Mus musculus Isl1, Insulin gene enhancer protein ISL-1

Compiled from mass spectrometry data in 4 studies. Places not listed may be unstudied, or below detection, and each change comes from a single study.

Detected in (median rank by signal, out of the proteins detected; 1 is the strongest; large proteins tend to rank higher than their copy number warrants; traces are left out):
  MIN6 cells	rank 3800 of 8300 (1 study)
  retina	rank 3700 of 5800 (1 study)
  neuroblastoma tumor	rank 4500 of 8200 (2 studies, 2700 to 6300)